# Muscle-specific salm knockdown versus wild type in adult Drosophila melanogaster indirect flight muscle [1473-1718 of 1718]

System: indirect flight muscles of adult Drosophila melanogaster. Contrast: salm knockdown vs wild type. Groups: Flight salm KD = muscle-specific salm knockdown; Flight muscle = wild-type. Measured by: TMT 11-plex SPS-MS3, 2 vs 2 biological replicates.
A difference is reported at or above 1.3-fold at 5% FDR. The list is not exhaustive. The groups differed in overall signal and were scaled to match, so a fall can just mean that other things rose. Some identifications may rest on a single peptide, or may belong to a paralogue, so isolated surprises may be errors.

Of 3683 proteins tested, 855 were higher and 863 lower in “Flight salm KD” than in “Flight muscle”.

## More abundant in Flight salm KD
CT14806 (Carboxypeptidase); 1.6x, 2/2 agree
Dmel\CG7966 (Methanethiol oxidase); 1.6x, 2/2 agree
Mob4 (MOB kinase activator 4, isoform B); 1.6x, 2/2 agree
Acbp8 (LD35087p); 1.6x, 2/2 agree
Ced-12 (RE62284p); 1.6x, 2/2 agree
Rok (Rho kinase, isoform D); 1.6x, 2/2 agree
Dmel\CG1371 (Nodal modulator 3); 1.6x, 2/2 agree
MetRS (Methionine--tRNA ligase, cytoplasmic); 1.6x, 2/2 agree
p38a (Mitogen-activated protein kinase); 1.6x, 2/2 agree
Dmel\CG10576 (Uncharacterized protein, isoform A); 1.6x, 2/2 agree
Ance (Angiotensin-converting enzyme); 1.6x, 2/2 agree
scpr-C (Venom allergen-1); 1.6x, 2/2 agree
Ptp61F-RA (protein-tyrosine-phosphatase); 1.6x, 2/2 agree
TER94-RC (AT24528p); 1.6x, 2/2 agree
Dmel\CG8149 (LD31448p); 1.6x, 2/2 agree
mod (Modulo, isoform C); 1.6x, 2/2 agree
Arp10 (Actin-related protein 10, isoform A); 1.6x, 2/2 agree
Wbp2 (GM01318p); 1.6x, 2/2 agree
Glut4EF (Glucose transporter 4 enhancer factor, isoform C); 1.6x, 2/2 agree
SpdS (RE01362p); 1.6x, 2/2 agree
Dmel\CG10283 (Uncharacterized protein, isoform A); 1.6x, 2/2 agree
Snx3 (Sorting nexin-3); 1.6x, 2/2 agree
eIF-2beta-RA (Eukaryotic translation initiation factor 2 subunit 2); 1.6x, 2/2 agree
cora (Coracle, isoform G); 1.6x, 2/2 agree
GstE2 (Glutathione S transferase E2); 1.6x, 2/2 agree
Snap29 (LD03592p); 1.6x, 2/2 agree
Dmel\CG1416 (LD43819p); 1.6x, 2/2 agree
ATPCL (ATP-citrate synthase); 1.6x, 2/2 agree
Pih1D1 (PIH1 domain-containing protein 1); 1.6x, 2/2 agree
HDC12052 (HDC12052); 1.6x, 2/2 agree
Rack1 (Receptor of activated protein kinase C 1, isoform C); 1.6x, 2/2 agree
Rpn2 (26S proteasome non-ATPase regulatory subunit 1); 1.6x, 2/2 agree
Hsp83 (Heat shock protein 83, isoform B); 1.6x, 2/2 agree
AP-1mu (Adaptor protein complex 1, mu subunit); 1.6x, 2/2 agree
DnaJ-1 (DNAJ-1); 1.6x, 2/2 agree
CG12163-RB (FI18603p1); 1.5x, 2/2 agree
betaTub60D (Tubulin beta chain); 1.5x, 2/2 agree
BicD (Bicaudal D, isoform D); 1.5x, 2/2 agree
CG1910 (RE05782p); 1.5x, 2/2 agree
eIF3m (Eukaryotic translation initiation factor 3 subunit M); 1.5x, 2/2 agree
Rpn1 (26S proteasome non-ATPase regulatory subunit 2); 1.5x, 2/2 agree
CG18238 (GH28815p); 1.5x, 2/2 agree
Dmel\CG30069 (SAXO downstream of blistered); 1.5x, 2/2 agree
Kap-alpha1 (Importin subunit alpha); 1.5x, 2/2 agree
Rpt5 (26S proteasome regulatory complex subunit p50); 1.5x, 2/2 agree
Nup98-96 (Nup98); 1.5x, 2/2 agree
CG7903-RA (FI21105p1); 1.5x, 2/2 agree
kuk (Kugelkern, isoform A); 1.5x, 2/2 agree
vig (LD07162p); 1.5x, 2/2 agree
IRSp53 (Insulin receptor substrate 53 kDa, isoform A); 1.5x, 2/2 agree
Paics (Ade5, isoform B); 1.5x, 2/2 agree
flw (Serine/threonine-protein phosphatase); 1.5x, 2/2 agree
RpLP0 (60S acidic ribosomal protein P0); 1.5x, 2/2 agree
Hsc70Cb (Hsc70Cb, isoform A); 1.5x, 2/2 agree
eIF4B (Eukaryotic initiation factor 4B); 1.5x, 2/2 agree
Dmel\CG16721 (LD23868p); 1.5x, 2/2 agree
Rpt6R (Regulatory particle triple-A ATPase 6-related); 1.5x, 2/2 agree
Usp5 (Ubiquitin carboxyl-terminal hydrolase); 1.5x, 2/2 agree
CG7219 (CG7219 protein); 1.5x, 2/2 agree
CG32751-RA (MIP05820p); 1.5x, 2/2 agree
CG1703 (CG1703); 1.5x, 2/2 agree
Ance-4-RA (Angiotensin-converting enzyme); 1.5x, 2/2 agree
Dmel\CG11151 (GEO07753p1); 1.5x, 2/2 agree
CG17029 (Inositol-1-monophosphatase); 1.5x, 2/2 agree
uzip (Unzipped, isoform B); 1.5x, 2/2 agree
sas (Stranded at second, isoform D); 1.5x, 2/2 agree
Sar1 (small monomeric GTPase); 1.5x, 2/2 agree
Rgk3 (Rad, Gem/Kir family member 3, isoform E); 1.5x, 2/2 agree
REG (LD45860p); 1.5x, 2/2 agree
RpS19a (Ribosomal protein S19a, isoform C); 1.5x, 2/2 agree
Rpn10 (Regulatory particle non-ATPase 10, isoform B); 1.5x, 2/2 agree
JhI-26 (Juvenile hormone-inducible protein 26); 1.5x, 2/2 agree
Synd (LD46328p); 1.5x, 2/2 agree
Dmel\CG1513 (Oxysterol-binding protein); 1.5x, 2/2 agree
pepCG10602 (Leukotriene A(4) hydrolase); 1.5x, 2/2 agree
cPges (Cytosolic Prostaglandin E synthase); 1.5x, 2/2 agree
tws-RB (Serine/threonine-protein phosphatase 2A 55 kDa regulatory subunit B); 1.5x, 2/2 agree
Pp2B-14D (Serine/threonine-protein phosphatase); 1.5x, 2/2 agree
eIF4H1 (Eukaryotic translation initiation factor 4H1, isoform D); 1.5x, 2/2 agree
Dmel\CG8547 (Uncharacterized protein, isoform C); 1.5x, 2/2 agree
dpld (Cytochrome b5); 1.5x, 2/2 agree
RpS28b (Small ribosomal subunit protein eS28); 1.5x, 2/2 agree
Rbp9 (IP15810p); 1.5x, 2/2 agree
Uba1 (E1 ubiquitin-activating enzyme); 1.5x, 2/2 agree
Hrd3 (HMG-coA reductase degradation 3, isoform A); 1.5x, 2/2 agree
rump (FI21236p1); 1.5x, 2/2 agree
Sara (Zinc finger FYVE domain-containing protein); 1.5x, 2/2 agree
UbcD6-RA (MIP21565p); 1.5x, 2/2 agree
TpnC73F (Troponin C at 73F, isoform C); 1.5x, 2/2 agree
cora-RE (Moesin/ezrin/radixin homolog 1); 1.5x, 2/2 agree
Non2 (LD45195p); 1.5x, 2/2 agree
mud (Mushroom body defect protein); 1.5x, 2/2 agree
Q7M3K1 (Tubulin beta-1 chain); 1.5x, 2/2 agree
LP06294.5prime (LP17136p); 1.5x, 2/2 agree
Dmel\CG1637 (Purple acid phosphatase); 1.5x, 2/2 agree
Dmel\CG4603 (Ubiquitin thioesterase OTU); 1.5x, 2/2 agree
Moe (Moesin, isoform L); 1.4x, 2/2 agree
Prosbeta1 (Proteasome subunit beta); 1.4x, 2/2 agree
Dbp80 (Dead box protein 80, isoform E); 1.4x, 2/2 agree
Gdi (Rab GDP dissociation inhibitor); 1.4x, 2/2 agree
Atg4a (Cysteine protease); 1.4x, 2/2 agree
Bin1 (Histone deacetylase complex subunit SAP18); 1.4x, 2/2 agree
AcCoAS (Acetyl-coenzyme A synthetase); 1.4x, 2/2 agree
pain (Painless, isoform B); 1.4x, 2/2 agree
Dmel\CG11883 (Uncharacterized protein, isoform A); 1.4x, 2/2 agree
snRNP-U1-70K (Small ribonucleoprotein particle U1 subunit 70K, isoform C); 1.4x, 2/2 agree
dally (Division abnormally delayed, isoform B); 1.4x, 2/2 agree
Saf-B (Scaffold attachment factor B, isoform B); 1.4x, 2/2 agree
Bsg (Basigin, isoform G); 1.4x, 2/2 agree
Kap-alpha3 (Karyopherin alpha 3); 1.4x, 2/2 agree
Dmel\CG10562 (GH10454p); 1.4x, 2/2 agree
Cka (Connector of kinase to AP-1, isoform F); 1.4x, 2/2 agree
Dmel\CG3061 (RH07106p); 1.4x, 2/2 agree
CG5946 (NADH-cytochrome b5 reductase); 1.4x, 2/2 agree
Lis-1 (Lissencephaly-1 homolog); 1.4x, 2/2 agree
eIF2Bgamma (Eukaryotic initiation factor eIF2B gamma subunit); 1.4x, 2/2 agree
CG13774 (Uncharacterized protein, isoform B); 1.4x, 2/2 agree
SF2 (LD40489p); 1.4x, 2/2 agree
Sec23 (Protein transport protein SEC23); 1.4x, 2/2 agree

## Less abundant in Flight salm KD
Ehbp1 (SD05215p); 1.7x, 2/2 agree
Tim8 (Mitochondrial import inner membrane translocase subunit); 1.7x, 2/2 agree
ZnT86D (LD23375p); 1.7x, 2/2 agree
Dmel\CG11601 (AT02829p); 1.7x, 2/2 agree
Dmel\CG7382 (Mitochondrial import inner membrane translocase subunit Tim21); 1.7x, 2/2 agree
CTPsyn (CTP synthase); 1.7x, 2/2 agree
CG14304-RB (MIP13644p); 1.7x, 2/2 agree
CG11779 (Mitochondrial import inner membrane translocase subunit TIM44); 1.7x, 2/2 agree
Q4V615 (IP07937p); 1.7x, 2/2 agree
Pgam5 (Phosphoglycerate mutase 5, isoform B); 1.7x, 2/2 agree
CG33649-RA (Glutamyl-tRNA(Gln) amidotransferase subunit C, mitochondrial); 1.7x, 2/2 agree
A0A1B2AKZ2 (GEO08163p1); 1.7x, 2/2 agree
jbug (Jitterbug, isoform M); 1.7x, 2/2 agree
Dmel\CG13369 (Ribokinase); 1.7x, 2/2 agree
Hsc20 (Heat shock protein cognate 20); 1.7x, 2/2 agree
CG17726-RA (Protein arginine methyltransferase NDUFAF7); 1.7x, 2/2 agree
Bet3 (Trafficking protein particle complex subunit); 1.7x, 2/2 agree
CG15216 (Uncharacterized protein, isoform G); 1.7x, 2/2 agree
Elp5 (Elongator complex protein 5); 1.7x, 2/2 agree
Ar7 (AT08919p); 1.7x, 2/2 agree
Dmel\CG13991 (Uncharacterized protein); 1.7x, 2/2 agree
Dmel\CG13623 (Iron-sulfur cluster assembly 2 homolog, mitochondrial); 1.7x, 2/2 agree
vkg (Viking, isoform A); 1.7x, 2/2 agree
Cpr (NADPH--cytochrome P450 reductase); 1.7x, 2/2 agree
Dmel\CG1636 (LD42063p); 1.7x, 2/2 agree
Dmel\CG7632 (SD17025p); 1.7x, 2/2 agree
Q29QH7 (IP03587p); 1.7x, 2/2 agree
Dmel\CG9512 (GH11762p); 1.7x, 2/2 agree
lincRNA.840 (Uncharacterized protein, isoform E); 1.7x, 2/2 agree
Arc42 (Short-chain specific acyl-CoA dehydrogenase, mitochondrial); 1.6x, 2/2 agree
CG5045 (ATP-dependent Clp protease proteolytic subunit); 1.6x, 2/2 agree
BcDNA:SD18306 (Uncharacterized protein, isoform D); 1.6x, 2/2 agree
Mtx2 (LD33138p); 1.6x, 2/2 agree
Dmel\CG7718 (CDP-diacylglycerol--glycerol-3-phosphate 3-phosphatidyltransferase); 1.6x, 2/2 agree
Wdr20 (WD repeat-containing protein 20 homolog); 1.6x, 2/2 agree
knon (GH25986p); 1.6x, 2/2 agree
A0A1B2AJC2 (Small nuclear ribonucleoprotein Sm D2); 1.6x, 2/2 agree
Sord1 (Sorbitol dehydrogenase); 1.6x, 2/2 agree
A0A1B2AK04 (GEO07979p1); 1.6x, 2/2 agree
Dmel\CG14651 (Sterile affecting ciliogenesis); 1.6x, 2/2 agree
mgl (Megalin, isoform A); 1.6x, 2/2 agree
L2HGDH (L-2-hydroxyglutarate dehydrogenase, mitochondrial); 1.6x, 2/2 agree
Dmel\CG3663 (Isochorismatase domain-containing protein 1); 1.6x, 2/2 agree
Achl (Achilles, isoform A); 1.6x, 2/2 agree
fog (Folded gastrulation, isoform B); 1.6x, 2/2 agree
Dmel\CG8993 (GEO01508p1); 1.6x, 2/2 agree
dgt1 (Dim gamma-tubulin 1, isoform C); 1.6x, 2/2 agree
Sccpdh2 (RH49330p); 1.6x, 2/2 agree
hiw (Highwire, isoform B); 1.6x, 2/2 agree
CG2064-RA (FI07747p); 1.6x, 2/2 agree
bero (UPAR/Ly6 domain-containing protein bero); 1.6x, 2/2 agree
peo (Protein pendolino); 1.6x, 2/2 agree
Dmel\CG7675 (Uncharacterized protein, isoform B); 1.6x, 2/2 agree
CG18680 (Fatty acyl-CoA reductase); 1.6x, 2/2 agree
Dmel\CG14130 (IP06473p); 1.6x, 2/2 agree
Opa1 (Optic atrophy 1, isoform C); 1.6x, 2/2 agree
RfC3 (Replication factor C subunit 3); 1.6x, 2/2 agree
Dmel\CG8298 (glycerol kinase); 1.6x, 2/2 agree
l(1)G0289 (LD40707p); 1.6x, 2/2 agree
Dmel\CG1635 (LD44914p); 1.6x, 2/2 agree
Elp4 (Elongator complex protein 4); 1.6x, 2/2 agree
Vps35 (Vacuolar protein sorting-associated protein 35); 1.6x, 2/2 agree
otk2 (Off-track2); 1.6x, 2/2 agree
CG13026 (IP05440p); 1.6x, 2/2 agree
CG31126-RA (IP05996p); 1.6x, 2/2 agree
Dmel\CG11200 (Carbonyl reductase, isoform A); 1.6x, 2/2 agree
CG12170 (RH10820p); 1.6x, 2/2 agree
Gclc (Glutamate-cysteine ligase catalytic subunit, isoform B); 1.6x, 2/2 agree
Fum3 (fumarate hydratase); 1.6x, 2/2 agree
Fdx2 (Adrenodoxin-like protein 2, mitochondrial); 1.6x, 2/2 agree
l(2)k09913 (Lethal (2) k09913, isoform D); 1.6x, 2/2 agree
Hsc70-5 (Heat shock protein cognate 5, isoform B); 1.6x, 2/2 agree
Alat (alanine transaminase); 1.6x, 2/2 agree
mRpS28 (RH13070p); 1.6x, 2/2 agree
Stoml2 (SD03319p); 1.6x, 2/2 agree
Tsp96F (Tetraspanin); 1.6x, 2/2 agree
BcDNA:GH05582 (Bloated, isoform E); 1.6x, 2/2 agree
Dmel\CG34132 (Mitochondrial import inner membrane translocase subunit); 1.6x, 2/2 agree
Grik (GH10694p); 1.5x, 2/2 agree
ACAT (Acetyl-CoA acetyltransferase 2); 1.5x, 2/2 agree
Dmel\CG8132 (omega-amidase); 1.5x, 2/2 agree
nst (Phosphoacetylglucosamine mutase); 1.5x, 2/2 agree
A0A1B2AKC8 (GEO10186p1); 1.5x, 2/2 agree
CG15117 (Beta-glucuronidase); 1.5x, 2/2 agree
AdSL (Adenylosuccinate lyase); 1.5x, 2/2 agree
Eip71CD (peptide-methionine (S)-S-oxide reductase); 1.5x, 2/2 agree
wds (Will die slowly, isoform B); 1.5x, 2/2 agree
Sgsh (N-sulfoglucosamine sulfohydrolase); 1.5x, 2/2 agree
Src42A-RB (Tyrosine-protein kinase); 1.5x, 2/2 agree
mRpS29 (Small ribosomal subunit protein mS29); 1.5x, 2/2 agree
Gmer-RA (GDP-L-fucose synthase); 1.5x, 2/2 agree
Nup160 (Nucleoporin 160kD, isoform B); 1.5x, 2/2 agree
ThrRS (Threonyl-tRNA synthetase, isoform B); 1.5x, 2/2 agree
slgA (Proline dehydrogenase); 1.5x, 2/2 agree
PeriA (LD20793p); 1.5x, 2/2 agree
Vps29 (Vacuolar protein sorting-associated protein 29); 1.5x, 2/2 agree
Dmel\CG8323 (RE38146p); 1.5x, 2/2 agree
Dmel\CG2233 (GH20802p); 1.5x, 2/2 agree
CG3267-RA (Probable methylcrotonoyl-CoA carboxylase beta chain, mitochondrial); 1.5x, 2/2 agree
Mcr (LD23292p); 1.5x, 2/2 agree
nahoda (Nahoda protein); 1.5x, 2/2 agree
AsnRS-m (Asparaginyl-tRNA synthetase, mitochondrial); 1.5x, 2/2 agree
Tep3 (TEP1-F); 1.5x, 2/2 agree
Dmel\CG3420 (RE40412p); 1.5x, 2/2 agree
Dmel\CG4872 (Ketimine reductase mu-crystallin); 1.5x, 2/2 agree
Got2 (Aspartate aminotransferase); 1.5x, 2/2 agree
CG7461-RB (RH10980p); 1.5x, 2/2 agree
Nt5a (5'-nucleotidase domain-containing protein 1); 1.5x, 2/2 agree
Q1EC44 (IP02096p); 1.5x, 2/2 agree
trol (Terribly reduced optic lobes, isoform AF); 1.5x, 2/2 agree
Dmel\CG7332 (Ubiquitin carboxyl-terminal hydrolase MINDY); 1.5x, 2/2 agree
Dmel\CG11980 (RE51612p); 1.5x, 2/2 agree
Roe1-RA (GrpE protein homolog); 1.5x, 2/2 agree
rngo (AT13091p); 1.5x, 2/2 agree
NUCB1 (Calcium binding EF-hand protein); 1.4x, 2/2 agree
Dmel\CG31195 (MIP05539p); 1.4x, 2/2 agree
RpLP2-RB (LP06614p); 1.4x, 2/2 agree
EG:125H10.1 (SD17974p); 1.4x, 2/2 agree
Elp6 (Elongator complex protein 6); 1.4x, 2/2 agree
Dmel\CG9581 (GH19483p); 1.4x, 2/2 agree
shot (Short stop, isoform H); 1.4x, 2/2 agree
G6pd (Glucose-6-phosphate 1-dehydrogenase); 1.4x, 2/2 agree
nrv2 (Nervana 2, isoform F); 1.4x, 2/2 agree
Grx3 (LD40224p); 1.4x, 2/2 agree
Hsdl2 (Hydroxysteroid dehydrogenase-like protein 2); 1.4x, 2/2 agree
Dmel\CG8531 (LD27406p); 1.4x, 2/2 agree
Tsf2 (Transferrin 2); 1.4x, 2/2 agree